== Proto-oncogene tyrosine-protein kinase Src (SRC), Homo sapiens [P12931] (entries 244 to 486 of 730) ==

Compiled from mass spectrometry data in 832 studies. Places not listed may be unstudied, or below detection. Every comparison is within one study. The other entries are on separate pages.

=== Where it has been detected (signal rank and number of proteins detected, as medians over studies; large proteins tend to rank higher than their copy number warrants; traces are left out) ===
pheochromocytoma cells  no. 1700 of 3600 (1 study)
lung tumor  no. 2000 of 4700 (5 studies, 420 to 3300)
MDA-MB-231 cells  no. 2100 of 5600 (17 studies, middle half 1600 to 2900)
T24 cells  no. 2200 of 5700 (3 studies, 1500 to 2300)
synovial fibroblasts  no. 2200 of 6000 (1 study)
neurons  no. 2200 of 5800 (1 study)
ovarian tumor  no. 2500 of 7300 (3 studies, 1800 to 3400)
ventricular zone  no. 1500 of 2600 (1 study)
neural progenitor cells  no. 2500 of 7300 (3 studies, 2300 to 2900)
bone marrow mesenchymal stromal cells  no. 2000 of 4800 (2 studies, 1700 to 2400)
PSN1 cells  no. 2800 of 8900 (1 study)
liver  no. 2100 of 5400 (6 studies, 1400 to 4600)
dermal fibroblasts  no. 2200 of 5700 (8 studies, middle half 2100 to 2500)
hESC-derived organoids  no. 2500 of 7200 (1 study)
metastatic pancreatic ductal adenocarcinoma tumor  no. 2500 of 7000 (1 study)
pancreatic duct-like organoids  no. 2100 of 5200 (2 studies, 1300 to 2900)
iPSC-derived macrophages  no. 2200 of 5300 (3 studies, 990 to 5000)
tonsil  no. 1400 of 2200 (1 study)
IMR-32 cells  no. 1700 of 3200 (1 study)
hCMEC/D3 cells  no. 2200 of 5500 (2 studies, 1200 to 3200)
skin fibroblasts  no. 2000 of 4400 (7 studies, 1100 to 2700)
hepatocyte-like cells  no. 1700 of 3300 (1 study)
SK-MEL-28 cells  no. 2500 of 7000 (2 studies, 2000 to 3100)
SK-N-BE(2) cells  no. 2500 of 6600 (2 studies)
MEL202 R625G-DEG cells  no. 2700 of 7900 (1 study)
SK-N-SH cells (Homo sapiens with Japanese encephalitis virus)  no. 1700 of 3200 (1 study)
SNU-387 cells  no. 2400 of 6300 (2 studies, 1800 to 3000)
SiHa cells (Homo sapiens with Human papillomavirus type 16)  no. 1900 of 3900 (1 study)
honeycomb cyst airway  no. 1800 of 3500 (1 study)
SK-N-SH cells  no. 1800 of 3300 (1 study)
small airway  no. 1600 of 2600 (1 study)
medulla oblongata  no. 1700 of 2900 (1 study)
colon mucosa  no. 1900 of 3700 (4 studies, 1700 to 2000)
VL-17A cells  no. 2400 of 6100 (1 study)
UPMD2 cells  no. 1800 of 3200 (1 study)
craniopharyngioma  no. 2300 of 5300 (1 study)
granulosa cells  no. 1800 of 3400 (3 studies, 1200 to 1900)
differentiated neural progenitor cells  no. 2400 of 5900 (1 study)
iPSC-derived cardiomyocytes  no. 2500 of 6400 (4 studies, 1400 to 4300)
QBI-293 cells  no. 2600 of 7000 (1 study)
thyroid gland  no. 2000 of 4100 (2 studies, 1400 to 2600)
NUGC cells  no. 1500 of 2200 (1 study)
SET-2 cells  no. 2400 of 5900 (1 study)
lung  no. 2200 of 4700 (7 studies, 1700 to 4000)
H1792 cells  no. 1700 of 2900 (1 study)
cerebellum  no. 1900 of 3700 (4 studies, 1400 to 2500)
iPSC-derived neuronal cells  no. 2800 of 7600 (1 study)
SK-MEL-147 cells  no. 2800 of 8000 (1 study)
MOLT-4 cells  no. 2400 of 5600 (2 studies)
pleura  no. 2400 of 5500 (1 study)
THP-1 cells  no. 2100 of 4400 (4 studies, 1300 to 3900)
HaCaT cells  no. 2800 of 7500 (4 studies, 1800 to 3800)
SW620 cells  no. 2600 of 6800 (3 studies, 1900 to 4800)
AsPC-1 cells  no. 2000 of 4000 (3 studies, 1400 to 2800)
melanoma  no. 2800 of 7300 (3 studies, 2200 to 3600)
perirhinal cortex  no. 2300 of 4900 (1 study)
high-grade glioma  no. 1900 of 3500 (2 studies, 1300 to 2500)
MIA PaCa-2 cells  no. 2600 of 6500 (6 studies, 1700 to 3800)
92-1 cells  no. 1800 of 2900 (1 study)
teratoma  no. 1900 of 3400 (1 study)
HUVEC  no. 2600 of 6500 (5 studies, 2200 to 3300)
BT-549 cells  no. 2500 of 5900 (4 studies, 110 to 3100)
mature monocyte-derived dendritic cells (Homo sapiens with human herpesvirus 2)  no. 2000 of 3800 (1 study)
DLD-1 cells  no. 3100 of 8900 (3 studies, 2700 to 3300)
HPAF-II cells  no. 2300 of 4900 (1 study)
KM12L4a cells  no. 2500 of 5600 (1 study)
kidney  no. 2200 of 4500 (3 studies, 1400 to 3800)
U2OS cells  no. 2900 of 7500 (8 studies, middle half 2300 to 3300)
fibroblastic foci  no. 1700 of 2700 (1 study)
oral squamous cell carcinoma  no. 2300 of 4600 (1 study)
NCI-H1650 cells  no. 1900 of 3300 (1 study)
SK-N-SH cells (Homo sapiens with West Nile virus)  no. 1900 of 3200 (1 study)
Caco-2 cells (Homo sapiens with Severe acute respiratory syndrome coronavirus 2)  no. 2600 of 5900 (2 studies, 2100 to 3100)
RKO cells  no. 2800 of 7000 (5 studies, 1400 to 4600)
MDA-MB-468 cells  no. 3200 of 8800 (2 studies, 2900 to 3400)
HUVEC-CS cells  no. 2600 of 5900 (1 study)
cultured cancer cells  no. 3100 of 8300 (1 study)
EA.hy926 cells  no. 3000 of 7900 (2 studies, 2600 to 3400)
bronchial epithelial cells (Homo sapiens with Severe acute respiratory syndrome-related coronavirus)  no. 2500 of 5400 (1 study)
MEG-01 cells  no. 3000 of 7400 (1 study)
cardiac endothelial cells  no. 3200 of 8400 (1 study)
JHOC-5 cells  no. 2900 of 6900 (2 studies, 2700 to 3000)
ovarian carcinoma  no. 2300 of 4400 (1 study)
RCC4 cells  no. 2800 of 6300 (1 study)
luminal progenitor cells  no. 2600 of 5800 (1 study)
HEK293 cells  no. 2900 of 7100 (26 studies, middle half 2100 to 3600)
hepatic progenitor cells  no. 2000 of 3400 (1 study)
liver spheroids  no. 2700 of 5900 (1 study)
LNCaP cells  no. 2800 of 6300 (5 studies, 1300 to 3900)
esophageal epithelium  no. 1700 of 2500 (1 study)
olfactory bulb  no. 2000 of 3300 (1 study)
bronchial epithelial cells (Homo sapiens with Severe acute respiratory syndrome coronavirus 2)  no. 2600 of 5400 (1 study)
stem cell-derived cardiomyocyte aggregates  no. 2200 of 4000 (1 study)
stem cell-derived islets  no. 2400 of 4700 (1 study)
Huh7 cells (Homo sapiens with Severe acute respiratory syndrome coronavirus 2)  no. 2700 of 5900 (2 studies, 1300 to 4100)
femoral artery  no. 2100 of 3600 (1 study)
embryonic stem cells  no. 3000 of 7200 (5 studies, 1800 to 5600)
T-REx-293 cells  no. 3400 of 8900 (1 study)
aortic endothelial cells  no. 3300 of 8600 (1 study)
lung endothelial cells  no. 3300 of 8500 (1 study)
hippocampus  no. 2300 of 4200 (3 studies, 560 to 2500)
MCF-7 cells  no. 3000 of 7000 (14 studies, middle half 2500 to 4100)
premotor cortex  no. 2200 of 3700 (1 study)
TIG-3 cells  no. 3000 of 6700 (1 study)
brain endothelial cells  no. 3300 of 8500 (1 study)
WM239A cells  no. 3100 of 7200 (1 study)
coronary artery endothelial cells  no. 2100 of 3400 (2 studies, 1300 to 2900)
CHME3 cells  no. 2200 of 3800 (1 study)
JJN-3 cells  no. 3400 of 8400 (1 study)
Ewing sarcoma xenograft tumors (Homo sapiens with Mus musculus)  no. 2800 of 5600 (1 study)
iPSC-derived astrocytes  no. 3100 of 6800 (4 studies, 1400 to 4300)
BE(2)-C cells  no. 3200 of 7400 (1 study)
colon cancer cells  no. 2900 of 6100 (1 study)
cardiac organoids  no. 3000 of 6600 (1 study)
SK-N-BE(2) cells (Homo sapiens with Human alphaherpesvirus 3)  no. 2800 of 5600 (1 study)
brain microvascular endothelial cells  no. 2600 of 4900 (5 studies, 1800 to 2900)
TT cells  no. 3400 of 8100 (1 study)
NIH:OVCAR-3 cells  no. 2700 of 4900 (1 study)
HMC3 cells  no. 3500 of 8100 (2 studies, 3000 to 3900)
MDA-MB-415 cells  no. 2400 of 4000 (1 study)
foreskin fibroblasts  no. 3300 of 7200 (1 study)
kidney endothelial cells  no. 3600 of 8500 (1 study)
GAMG cells  no. 3200 of 7000 (2 studies, 3100 to 3400)
ovarian clear cell carcinoma cells  no. 3000 of 6100 (1 study)
K562 cells  no. 3400 of 7700 (4 studies, 950 to 5400)
induced pluripotent stem cells  no. 3400 of 7800 (13 studies, middle half 2400 to 3800)
proximal tubular epithelial cells  no. 3100 of 6400 (1 study)
H1299 cells  no. 2900 of 5700 (2 studies, 2500 to 3400)
OE33 cells  no. 2400 of 3700 (1 study)
kidney organoids  no. 2400 of 3800 (2 studies, 2300 to 2600)
ME-1 cells  no. 3000 of 5800 (1 study)
hepatic stellate cells  no. 3200 of 6400 (1 study)
BxPC-3 cells  no. 2300 of 3400 (2 studies)
IGROV1 cells  no. 2900 of 5200 (1 study)
Panc 10.05 cells  no. 2900 of 5500 (1 study)
fibroblasts  no. 3300 of 6800 (5 studies, 2400 to 4200)
OCI-AML3 cells  no. 3100 of 6000 (1 study)
ES-2 cells  no. 2800 of 4800 (1 study)
SNU-C5 cells (Homo sapiens with Escherichia coli)  no. 3900 of 9100 (1 study)
skeletal muscle  no. 2500 of 3700 (2 studies, 1600 to 3300)
THP-1 macrophages  no. 3000 of 5500 (5 studies, 430 to 3600)
HCT116 cells  no. 3200 of 6300 (19 studies, middle half 2400 to 3800)
OVCAR-3 cells  no. 3800 of 8700 (2 studies, 3200 to 4400)
umbilical vein endothelial cells  no. 3100 of 5900 (3 studies, 1500 to 3200)
liver endothelial cells  no. 3800 of 8400 (1 study)
NCI-H1975 cells  no. 3700 of 7900 (1 study)
cervical squamous cell carcinoma cells  no. 3300 of 6300 (1 study)
KURAMOCHI cells  no. 2900 of 5100 (1 study)
Huh7 cells  no. 3600 of 7500 (8 studies, middle half 2700 to 4000)
RC-K8 cells  no. 3700 of 7800 (1 study)
giant cell tumor of bone cells  no. 3500 of 7000 (1 study)
peripheral blood leukemia cells  no. 3200 of 5700 (2 studies, 3000 to 3300)
low-grade serous ovarian carcinoma cell lines  no. 3100 of 5500 (1 study)
fibroblasts (Homo sapiens with Human betaherpesvirus 5)  no. 3500 of 6900 (1 study)
LGG275 astrocytoma cells  no. 3100 of 5300 (1 study)
embryoid bodies  no. 3600 of 7200 (1 study)
MelJuSo cells  no. 3500 of 6700 (1 study)
OECM-1 cells  no. 3500 of 6700 (1 study)
BJ-5ta cells  no. 3500 of 6400 (1 study)
SNU-C5 cells  no. 3900 of 8000 (1 study)
trophectoderm-like cells  no. 4100 of 8600 (1 study)
stem cell-derived cerebral organoids  no. 3300 of 5600 (1 study)
HEK293T cells  no. 3700 of 7100 (21 studies, middle half 3200 to 4300)
mesangial cells  no. 3600 of 6800 (1 study)
SW1990 cells  no. 3700 of 7000 (1 study)
PNT1A cells  no. 3200 of 5300 (1 study)
Capan-2 cells  no. 3100 of 4900 (1 study)
BT40 cells  no. 3000 of 4600 (1 study)
kidney cortex  no. 3500 of 6200 (1 study)
Jurkat cells  no. 3700 of 7100 (8 studies, middle half 3600 to 4200)
vertebra bone marrow  no. 3300 of 5400 (1 study)
MV4-11 cells  no. 3800 of 7000 (4 studies, 2700 to 4200)
iPSC-derived endothelial cells  no. 3700 of 6700 (1 study)
HMy2.C1R cells  no. 4000 of 7700 (1 study)
SK-OV-3 cells  no. 3100 of 4900 (2 studies, 3100 to 3200)
glioma stem cells  no. 4200 of 8500 (2 studies, 1600 to 6800)
SK-BR-3 cells  no. 3400 of 5700 (2 studies, 3200 to 3700)
astrocytes  no. 3400 of 5600 (1 study)
DAOY cells  no. 3500 of 5900 (2 studies, 2400 to 4600)
Panc-1 cells  no. 3700 of 6600 (5 studies, 2400 to 5100)
SK-N-SH cells (Homo sapiens with Severe acute respiratory syndrome coronavirus 2)  no. 3100 of 4600 (1 study)
Hep3B2.1-7 cells  no. 3700 of 6600 (1 study)
pelvis bone marrow  no. 3400 of 5500 (1 study)
glioblastoma  no. 4200 of 8300 (2 studies, 2300 to 6100)
blood outgrowth endothelial cells  no. 4200 of 8300 (1 study)
kidney tubular epithelial cells  no. 4400 of 9200 (1 study)
placenta barrier model  no. 3900 of 7000 (1 study)
HAP1 cells  no. 4000 of 7200 (7 studies, 2000 to 5100)
GP2d cells  no. 3700 of 6200 (1 study)
HFFF-TERT fibroblasts (Homo sapiens with Human betaherpesvirus 5)  no. 3900 of 7000 (2 studies, 2500 to 5300)
IMR-90 cells  no. 4100 of 7500 (1 study)
SUM159PT cells  no. 3500 of 5600 (5 studies, 2800 to 5000)
AML blasts  no. 3300 of 5000 (1 study)
osteoblasts  no. 4000 of 7100 (1 study)
HaCaT cells (Homo sapiens with Human alphaherpesvirus 1)  no. 3900 of 6600 (1 study)
HPNE cells  no. 3300 of 4900 (1 study)
NCI-H1568 cells  no. 4000 of 7200 (1 study)
Huh7 cells (Homo sapiens with SARS coronavirus)  no. 3800 of 6500 (1 study)
Merkel cell carcinoma xenograft tumor (Homo sapiens with Mus musculus)  no. 4900 of 11000 (1 study)
BLM cells  no. 4200 of 7700 (1 study)
fibroblasts (Homo sapiens with Murine respirovirus)  no. 4100 of 7300 (1 study)
colorectal cancer organoids  no. 3800 of 6300 (2 studies, 3700 to 4000)
osteosarcoma cells  no. 4100 of 7100 (1 study)
SW480 cells  no. 4200 of 7400 (6 studies, 1100 to 5200)
293T cells  no. 4200 of 7600 (1 study)
SK-MEL-2 cells  no. 3900 of 6600 (1 study)
astrocytes (Homo sapiens with Severe acute respiratory syndrome coronavirus 2)  no. 3600 of 5600 (1 study)
cultured adipocytes  no. 3800 of 6000 (1 study)
LS174T cells  no. 3800 of 6000 (1 study)
MM6 cells  no. 3800 of 5900 (1 study)
skull  no. 3500 of 5100 (1 study)
293T cells (Homo sapiens with Severe acute respiratory syndrome coronavirus 2)  no. 4300 of 7600 (1 study)
astrocytes (Homo sapiens with Human immunodeficiency virus 1 with Severe acute respiratory syndrome coronavirus 2)  no. 3700 of 5600 (1 study)
mesenchymal stem cells  no. 4200 of 7200 (2 studies, 3800 to 4600)
K029A cells  no. 4100 of 6600 (1 study)
MDA-MB-231-LM2 cells  no. 3800 of 5600 (1 study)
HEK293T cells (Homo sapiens with Severe acute respiratory syndrome coronavirus 2)  no. 3600 of 5200 (1 study)
HT-1080 cells  no. 4700 of 8500 (2 studies, 4500 to 4900)
synovial membrane  no. 4300 of 7000 (1 study)
Huh7 cells (Homo sapiens with MERS coronavirus)  no. 4200 of 6900 (1 study)
SKM-1 cells  no. 4000 of 6000 (1 study)
LPS141 cells  no. 4200 of 6600 (1 study)
OV231 cells  no. 4400 of 7200 (1 study)
NALM-6 cells  no. 4800 of 8100 (1 study)
1321N1 cells  no. 5500 of 11000 (1 study)
A2780 cells  no. 4600 of 7300 (3 studies, 3400 to 4700)
fibroblasts (Homo sapiens with human cytomegalovirus)  no. 4400 of 6600 (1 study)
HEK293 Flp-In cells  no. 4900 of 8400 (1 study)
SNU-423 cells  no. 4400 of 6600 (1 study)
urothelial cells (Homo sapiens with BK polyomavirus)  no. 4700 of 7500 (1 study)
urothelial cells  no. 4700 of 7500 (1 study)
cancer cell lines  no. 4800 of 7300 (1 study)
MCF7 and T47D cells  no. 4800 of 7400 (1 study)
pericytes  no. 4500 of 6500 (1 study)
prostate cancer organoids  no. 5000 of 7100 (1 study)
renal proximal tubular epithelial cells  no. 5100 of 7500 (1 study)
mobilized peripheral blood CD34+ cells  no. 5500 of 8300 (1 study)
LP-1 cells  no. 5600 of 8100 (1 study)
Flp-In T-REx 293 cells  no. 5800 of 8300 (1 study)

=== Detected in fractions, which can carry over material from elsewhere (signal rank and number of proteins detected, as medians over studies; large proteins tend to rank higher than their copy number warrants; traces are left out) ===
platelets, extracellular vesicles  no. 69 of 810 (1 study)
platelets, secretome  no. 150 of 1900 (1 study)
COLO 205 cells, extracellular vesicles  no. 160 of 2100 (1 study)
A549 cells, early endosomes (Homo sapiens with Influenza A virus)  no. 340 of 7400 (1 study)